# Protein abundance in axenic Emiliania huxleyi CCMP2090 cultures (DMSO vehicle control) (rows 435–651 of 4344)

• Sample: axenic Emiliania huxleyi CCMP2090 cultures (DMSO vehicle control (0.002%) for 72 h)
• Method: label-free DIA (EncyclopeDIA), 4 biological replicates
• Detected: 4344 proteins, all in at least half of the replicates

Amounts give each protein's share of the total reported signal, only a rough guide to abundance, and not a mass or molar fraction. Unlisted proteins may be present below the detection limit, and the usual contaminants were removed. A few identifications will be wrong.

| Rank | Gene name | Description | Abundance (%) |
| --- | --- | --- | --- |
| 435 | EMIHUDRAFT_423253 | DUF6938 domain-containing protein | 0.047 |
| 436 | EHUX00137_LOCUS43899 | Uncharacterized protein | 0.047 |
| 437 | EMIHUDRAFT_68109 | Cytochrome c peroxidase, mitochondrial | 0.047 |
| 438 | EMIHUDRAFT_413744 | Ribosomal protein | 0.047 |
| 439 | EMIHUDRAFT_62759 | NADH-cytochrome B5 reductase | 0.047 |
| 440 | EMIHUDRAFT_426881 | UTP--glucose-1-phosphate uridylyltransferase | 0.047 |
| 441 | EMIHUDRAFT_438642 | Putative ABC transporter | 0.047 |
| 442 | EMIHUDRAFT_434807 | acetyl-CoA C-acyltransferase | 0.047 |
| 443 | EMIHUDRAFT_443487 | PsbP C-terminal domain-containing protein | 0.047 |
| 444 | EMIHUDRAFT_458132 | EF-hand domain-containing protein | 0.047 |
| 445 | EMIHUDRAFT_468608 | Ribosomal protein | 0.046 |
| 446 | EMIHUDRAFT_55884 | 40S ribosomal protein S4 | 0.046 |
| 447 | EMIHUDRAFT_426056 | pyridoxal 5'-phosphate synthase (glutamine hydrolyzing) | 0.046 |
| 448 | EMIHUDRAFT_194718 | RRM domain-containing protein | 0.046 |
| 449 | EMIHUDRAFT_434306 | HMG box domain-containing protein | 0.046 |
| 450 | rps11 | Small ribosomal subunit protein uS11c | 0.046 |
| 451 | EMIHUDRAFT_432486 | 60S ribosomal protein L31 | 0.046 |
| 452 | EMIHUDRAFT_440238 | Putative metacaspase protein | 0.046 |
| 453 | EMIHUDRAFT_434211 | Proteasome subunit alpha type | 0.046 |
| 454 | EMIHUDRAFT_456563 | Phosphoglycerate mutase | 0.046 |
| 455 | EMIHUDRAFT_430527 | tryptophan--tRNA ligase | 0.046 |
| 456 | EMIHUDRAFT_469061 | C2 domain-containing protein | 0.046 |
| 457 | EMIHUDRAFT_452597 | Aconitate hydratase | 0.046 |
| 458 | EMIHUDRAFT_252125 | Profilin | 0.046 |
| 459 | EMIHUDRAFT_451926 | RNA helicase | 0.045 |
| 460 | EMIHUDRAFT_432658 | Mitochondrial import receptor subunit tom40 | 0.045 |
| 461 | EMIHUDRAFT_445002 | Clathrin light chain | 0.045 |
| 462 | EMIHUDRAFT_46488 | 50S ribosomal protein L9, chloroplastic | 0.045 |
| 463 | EMIHUDRAFT_432120 | 60S acidic ribosomal protein P2 | 0.045 |
| 464 | AP1G-2 | AP-1 complex subunit gamma | 0.045 |
| 465 | EMIHUDRAFT_441392 | Large ribosomal subunit protein eL14 domain-containing protein | 0.045 |
| 466 | EMIHUDRAFT_109298 | Uncharacterized protein | 0.045 |
| 467 | EMIHUDRAFT_468866 | AAA+ ATPase domain-containing protein | 0.045 |
| 468 | EHUX00137_LOCUS34885 | Uncharacterized protein | 0.044 |
| 469 | EMIHUDRAFT_441425 | ubiquitinyl hydrolase 1 | 0.044 |
| 470 | EMIHUDRAFT_446237 | Small ribosomal subunit protein uS7 domain-containing protein | 0.044 |
| 471 | EMIHUDRAFT_114164 | Uncharacterized protein | 0.044 |
| 472 | EMIHUDRAFT_466266 | Adenylyl cyclase-associated protein | 0.044 |
| 473 | EMIHUDRAFT_463509 | Uncharacterized protein | 0.044 |
| 474 | EMIHUDRAFT_434096 | Adaptor protein 1 medium subunit | 0.044 |
| 475 | Lhcf48 | Light harvesting protein | 0.044 |
| 476 | EMIHUDRAFT_440838 | Uncharacterized protein | 0.044 |
| 477 | EHUX00137_LOCUS18511 | Uncharacterized protein | 0.044 |
| 478 | EMIHUDRAFT_240795 | Translation elongation factor Tu | 0.043 |
| 479 | EMIHUDRAFT_68856 | threonine--tRNA ligase | 0.043 |
| 480 | UROD3 | Uroporphyrinogen decarboxylase | 0.043 |
| 481 | EMIHUDRAFT_421493 | Aspartate aminotransferase | 0.043 |
| 482 | EMIHUDRAFT_465924 | Uncharacterized protein | 0.043 |
| 483 | EMIHUDRAFT_68131 | Branched-chain amino acid aminotransferase | 0.043 |
| 484 | Lhcf29 | Light harvesting protein | 0.043 |
| 485 | EMIHUDRAFT_421007 | Nascent polypeptide-associated complex subunit alpha-like UBA domain-containing protein | 0.043 |
| 486 | EMIHUDRAFT_444406 | 40S ribosomal protein S17 | 0.043 |
| 487 | EMIHUDRAFT_450657 | Uncharacterized protein | 0.043 |
| 488 | EMIHUDRAFT_434598 | SKP1-like protein | 0.043 |
| 489 | SEP1 | Thioredoxin reductase SEP1 | 0.043 |
| 490 | EMIHUDRAFT_224551 | Importin N-terminal domain-containing protein | 0.042 |
| 491 | EMIHUDRAFT_430738 | thermospermine synthase | 0.042 |
| 492 | GDCT1 | Aminomethyltransferase | 0.042 |
| 493 | EMIHUDRAFT_450514 | succinate dehydrogenase | 0.042 |
| 494 | EMIHUDRAFT_420966 | eRF1/Pelota-like N-terminal domain-containing protein | 0.042 |
| 495 | EMIHUDRAFT_217660 | RNA-binding protein | 0.042 |
| 496 | EMIHUDRAFT_200137 | Bicarbonate transporter-like transmembrane domain-containing protein | 0.042 |
| 497 | EMIHUDRAFT_462793 | FAD-binding domain-containing protein | 0.042 |
| 498 | EMIHUDRAFT_421960 | 3-isopropylmalate dehydratase | 0.042 |
| 499 | EMIHUDRAFT_467973 | E1 ubiquitin-activating enzyme | 0.042 |
| 500 | EMIHUDRAFT_59431 | Large ribosomal subunit protein uL23 N-terminal domain-containing protein | 0.041 |
| 501 | EMIHUDRAFT_438034 | 3-oxoacyl-[acyl-carrier-protein] synthase | 0.041 |
| 502 | EMIHUDRAFT_451216 | Alanine--tRNA ligase | 0.041 |
| 503 | EMIHUDRAFT_251498 | Uncharacterized protein | 0.041 |
| 504 | EMIHUDRAFT_448590 | Small ribosomal subunit protein uS17 | 0.041 |
| 505 | EMIHUDRAFT_455078 | Uncharacterized protein | 0.041 |
| 506 | EMIHUDRAFT_433378 | T-complex protein 1 subunit zeta | 0.041 |
| 507 | Lhcf31 | Light harvesting protein | 0.04 |
| 508 | EMIHUDRAFT_465919 | Aminotransferase class V domain-containing protein | 0.04 |
| 509 | EMIHUDRAFT_63063 | Prohibitin | 0.04 |
| 510 | EMIHUDRAFT_454744 | Inosine-5'-monophosphate dehydrogenase | 0.04 |
| 511 | EMIHUDRAFT_414120 | 40S ribosomal protein S13 | 0.04 |
| 512 | EMIHUDRAFT_433800 | Mesencephalic astrocyte-derived neurotrophic factor homolog | 0.04 |
| 513 | EMIHUDRAFT_558363 | Coatomer subunit gamma | 0.04 |
| 514 | EMIHUDRAFT_432777 | Proteasome subunit beta | 0.04 |
| 515 | EMIHUDRAFT_433662 | NAD(P)-binding domain-containing protein | 0.04 |
| 516 | UROD2 | Uroporphyrinogen decarboxylase | 0.039 |
| 517 | EMIHUDRAFT_436192 | inorganic diphosphatase | 0.039 |
| 518 | EMIHUDRAFT_463777 | Uncharacterized protein | 0.039 |
| 519 | EMIHUDRAFT_416626 | Sugar phosphate transporter domain-containing protein | 0.039 |
| 520 | EMIHUDRAFT_418341 | fructose-bisphosphate aldolase | 0.039 |
| 521 | EHUX00137_LOCUS48566 | Uncharacterized protein | 0.039 |
| 522 | A0A0D3IRM8 | 60S ribosomal protein L38 | 0.039 |
| 523 | EMIHUDRAFT_443529 | 50S ribosomal protein L10 | 0.039 |
| 524 | EMIHUDRAFT_452430 | Uncharacterized protein | 0.039 |
| 525 | EMIHUDRAFT_60245 | 40S ribosomal protein S25 | 0.039 |
| 526 | EMIHUDRAFT_352067 | Nitroreductase domain-containing protein | 0.039 |
| 527 | EMIHUDRAFT_48961 | peptidylprolyl isomerase | 0.038 |
| 528 | EMIHUDRAFT_440362 | Uncharacterized protein | 0.038 |
| 529 | EMIHUDRAFT_465242 | Phage shock protein A | 0.038 |
| 530 | EMIHUDRAFT_459409 | Uncharacterized protein | 0.038 |
| 531 | ECH1 | Probable enoyl-CoA hydratase, mitochondrial | 0.038 |
| 532 | EMIHUDRAFT_199049 | RNA helicase | 0.038 |
| 533 | EMIHUDRAFT_456186 | Uncharacterized protein | 0.038 |
| 534 | EMIHUDRAFT_444553 | FAD-binding domain-containing protein | 0.038 |
| 535 | rps18 | Small ribosomal subunit protein bS18c | 0.038 |
| 536 | EMIHUDRAFT_425718 | T-complex protein 1 subunit epsilon | 0.038 |
| 537 | EMIHUDRAFT_363772 | SAM domain-containing protein | 0.037 |
| 538 | EMIHUDRAFT_446652 | Peptidase C1A papain C-terminal domain-containing protein | 0.037 |
| 539 | EMIHUDRAFT_414772 | Light harvesting protein | 0.037 |
| 540 | EMIHUDRAFT_450168 | Cyclic nucleotide-binding domain-containing protein | 0.037 |
| 541 | rpl20 | Large ribosomal subunit protein bL20c | 0.037 |
| 542 | EMIHUDRAFT_432610 | Uncharacterized protein | 0.037 |
| 543 | EMIHUDRAFT_350324 | Histone-binding protein RBBP4-like N-terminal domain-containing protein | 0.037 |
| 544 | EMIHUDRAFT_64409 | Mitochondrial import inner membrane translocase subunit | 0.037 |
| 545 | EMIHUDRAFT_420900 | 40S ribosomal protein S27 | 0.037 |
| 546 | EMIHUDRAFT_349981 | NAD(P)-binding domain-containing protein | 0.036 |
| 547 | EMIHUDRAFT_439701 | Uncharacterized protein | 0.036 |
| 548 | EMIHUDRAFT_461839 | Alcohol dehydrogenase-like N-terminal domain-containing protein | 0.036 |
| 549 | EMIHUDRAFT_422781 | Uncharacterized protein | 0.036 |
| 550 | EMIHUDRAFT_109999 | CCT-theta | 0.036 |
| 551 | EMIHUDRAFT_452958 | Tudor domain-containing protein | 0.036 |
| 552 | EMIHUDRAFT_466716 | Pyruvate phosphate dikinase AMP/ATP-binding domain-containing protein | 0.036 |
| 553 | MSRA2 | peptide-methionine (S)-S-oxide reductase | 0.036 |
| 554 | EMIHUDRAFT_443238 | Alkyl hydroperoxide reductase subunit C/ Thiol specific antioxidant domain-containing protein | 0.036 |
| 555 | EMIHUDRAFT_361748 | Eukaryotic translation initiation factor 5A | 0.035 |
| 556 | EMIHUDRAFT_73141 | Uncharacterized protein | 0.035 |
| 557 | EMIHUDRAFT_419556 | Heat shock protein 60 | 0.035 |
| 558 | EMIHUDRAFT_465488 | Lysine 2,3-aminomutase | 0.035 |
| 559 | EMIHUDRAFT_351238 | Cytochrome b5 | 0.035 |
| 560 | EMIHUDRAFT_450707 | GH16 domain-containing protein | 0.035 |
| 561 | EMIHUDRAFT_421173 | 2-oxoisovalerate dehydrogenase subunit alpha | 0.035 |
| 562 | EMIHUDRAFT_470734 | CCR4-NOT transcription complex subunit 1 | 0.035 |
| 563 | minD | Putative septum site-determining protein MinD | 0.035 |
| 564 | EMIHUDRAFT_439085 | DJ-1/PfpI domain-containing protein | 0.035 |
| 565 | EMIHUDRAFT_470207 | ER membrane protein complex subunit 1 | 0.035 |
| 566 | EMIHUDRAFT_438339 | Triosephosphate isomerase | 0.035 |
| 567 | MAT1 | Malonyl CoA-acyl carrier protein transacylase | 0.035 |
| 568 | A0A0D3KE59 | Mitochondrial carrier protein | 0.034 |
| 569 | EMIHUDRAFT_356835 | Uncharacterized protein | 0.034 |
| 570 | EMIHUDRAFT_436388 | Thioredoxin domain-containing protein | 0.034 |
| 571 | EMIHUDRAFT_116987 | phosphoserine phosphatase | 0.034 |
| 572 | Arf5-2 | ADP-ribosylation factor | 0.034 |
| 573 | EMIHUDRAFT_437575 | ABM domain-containing protein | 0.034 |
| 574 | EMIHUDRAFT_455075 | Tryptophan--tRNA ligase, cytoplasmic | 0.034 |
| 575 | SEP2 | Protein disulfide-isomerase-like protein EhSep2 | 0.033 |
| 576 | EMIHUDRAFT_465904 | Uncharacterized protein | 0.033 |
| 577 | 16PFK1 | Pyrophosphate-dependent fructose-1,6-bisphosphatase | 0.033 |
| 578 | EMIHUDRAFT_70361 | ATP synthase delta chain, mitochondrial | 0.033 |
| 579 | EMIHUDRAFT_435908 | histidine--tRNA ligase | 0.033 |
| 580 | EMIHUDRAFT_257935 | Biotin carboxylation domain-containing protein | 0.033 |
| 581 | EMIHUDRAFT_427850 | UTP-monosaccharide-1-phosphate uridylyltransferase | 0.033 |
| 582 | EMIHUDRAFT_215696 | Uncharacterized protein | 0.033 |
| 583 | EMIHUDRAFT_431800 | DUF4399 domain-containing protein | 0.033 |
| 584 | EMIHUDRAFT_242846 | Uncharacterized protein | 0.033 |
| 585 | EMIHUDRAFT_436615 | Ubiquitin | 0.033 |
| 586 | EMIHUDRAFT_452985 | phosphoserine transaminase | 0.033 |
| 587 | EMIHUDRAFT_370690 | Stage V sporulation protein S | 0.033 |
| 588 | EMIHUDRAFT_446899 | Uncharacterized protein | 0.032 |
| 589 | EMIHUDRAFT_445664 | NAD(P)-binding domain-containing protein | 0.032 |
| 590 | EMIHUDRAFT_450766 | Phospholipid/glycerol acyltransferase domain-containing protein | 0.032 |
| 591 | EMIHUDRAFT_456021 | Large ribosomal subunit protein uL15 | 0.032 |
| 592 | EMIHUDRAFT_462701 | GrpE protein homolog | 0.032 |
| 593 | EMIHUDRAFT_465547 | ATP-dependent Clp protease proteolytic subunit | 0.032 |
| 594 | EMIHUDRAFT_104191 | Uncharacterized protein | 0.032 |
| 595 | EMIHUDRAFT_453257 | Plastid lipid-associated protein/fibrillin conserved domain-containing protein | 0.032 |
| 596 | rpl21 | Large ribosomal subunit protein bL21c | 0.032 |
| 597 | FKB-4 | peptidylprolyl isomerase | 0.032 |
| 598 | EMIHUDRAFT_70587 | 60S ribosomal protein L3 | 0.032 |
| 599 | EMIHUDRAFT_115562 | Clp R domain-containing protein | 0.032 |
| 600 | A0A0D3I8X0 | ABC transporter domain-containing protein | 0.031 |
| 601 | EMIHUDRAFT_448761 | MIF4G domain-containing protein | 0.031 |
| 602 | EMIHUDRAFT_239668 | UDP-galactopyranose mutase C-terminal domain-containing protein | 0.031 |
| 603 | EMIHUDRAFT_417170 | methionine--tRNA ligase | 0.031 |
| 604 | EMIHUDRAFT_465005 | PPPDE domain-containing protein | 0.031 |
| 605 | EMIHUDRAFT_441396 | Uncharacterized protein | 0.031 |
| 606 | EMIHUDRAFT_455468 | 30S ribosomal protein S20 | 0.031 |
| 607 | EMIHUDRAFT_434395 | 6,7-dimethyl-8-ribityllumazine synthase | 0.031 |
| 608 | EMIHUDRAFT_452973 | RanBD1 domain-containing protein | 0.031 |
| 609 | EMIHUDRAFT_109630 | Uncharacterized protein | 0.031 |
| 610 | EMIHUDRAFT_463287 | Cytochrome P450 | 0.031 |
| 611 | EMIHUDRAFT_428148 | Transaldolase | 0.031 |
| 612 | EMIHUDRAFT_440609 | asparagine--tRNA ligase | 0.031 |
| 613 | EMIHUDRAFT_243373 | Redoxin domain-containing protein | 0.031 |
| 614 | EMIHUDRAFT_433816 | UDP-glucose 4-epimerase | 0.031 |
| 615 | EMIHUDRAFT_447448 | Uncharacterized protein | 0.031 |
| 616 | EMIHUDRAFT_465316 | Opine dehydrogenase domain-containing protein | 0.031 |
| 617 | EMIHUDRAFT_51173 | RRM domain-containing protein | 0.031 |
| 618 | EMIHUDRAFT_438537 | Uncharacterized protein | 0.03 |
| 619 | EMIHUDRAFT_433073 | 40S ribosomal protein S23 | 0.03 |
| 620 | EMIHUDRAFT_437431 | Uncharacterized protein | 0.03 |
| 621 | EMIHUDRAFT_308169 | Uncharacterized protein | 0.03 |
| 622 | EHUX00137_LOCUS33531 | STI1 domain-containing protein | 0.03 |
| 623 | CS2 | Chorismate synthase | 0.03 |
| 624 | MVD1 | Diphosphomevalonate decarboxylase | 0.03 |
| 625 | EMIHUDRAFT_470246 | Heat shock protein 70 | 0.03 |
| 626 | EMIHUDRAFT_428828 | Myosin motor domain-containing protein | 0.03 |
| 627 | EHUX00137_LOCUS34297 | Uncharacterized protein | 0.03 |
| 628 | COPB1-1b | Coatomer subunit beta | 0.03 |
| 629 | EMIHUDRAFT_416247 | UBC core domain-containing protein | 0.029 |
| 630 | EMIHUDRAFT_462569 | Alanine--tRNA ligase | 0.029 |
| 631 | EHUX00137_LOCUS47336 | Peptidylprolyl isomerase | 0.029 |
| 632 | EHUX00137_LOCUS40745 | Ubiquinol-cytochrome C reductase complex 14kD subunit | 0.029 |
| 633 | rps19 | Small ribosomal subunit protein uS19c | 0.029 |
| 634 | ATPCa | P-type Ca(2+) transporter | 0.029 |
| 635 | DXPR1 | 1-deoxy-D-xylulose-5-phosphate reductoisomerase | 0.029 |
| 636 | EMIHUDRAFT_258285 | Electron transfer flavo protein beta-subunit | 0.029 |
| 637 | EHUX00137_LOCUS15802 | 50S ribosomal protein L11, chloroplastic | 0.029 |
| 638 | EMIHUDRAFT_453108 | very-long-chain (3R)-3-hydroxyacyl-CoA dehydratase | 0.029 |
| 639 | EMIHUDRAFT_450776 | Uncharacterized protein | 0.029 |
| 640 | EMIHUDRAFT_418314 | Sugar phosphate transporter domain-containing protein | 0.029 |
| 641 | EMIHUDRAFT_237584 | SOUL heme-binding protein | 0.029 |
| 642 | EMIHUDRAFT_440267 | TPM domain-containing protein | 0.029 |
| 643 | EMIHUDRAFT_436948 | PDZ domain-containing protein | 0.029 |
| 644 | EMIHUDRAFT_462938 | Putative threonine synthase | 0.029 |
| 645 | AROM | 3-phosphoshikimate 1-carboxyvinyltransferase | 0.029 |
| 646 | EMIHUDRAFT_426730 | Glutamine amidotransferase domain-containing protein | 0.028 |
| 647 | EMIHUDRAFT_434425 | N-acetyl-gamma-glutamyl-phosphate reductase | 0.028 |
| 648 | EMIHUDRAFT_465373 | CobW C-terminal domain-containing protein | 0.028 |
| 649 | EMIHUDRAFT_204056 | Ribosome recycling factor | 0.028 |
| 650 | MVK1 | Mevalonate kinase | 0.028 |
| 651 | EMIHUDRAFT_437298 | Myosin motor domain-containing protein | 0.028 |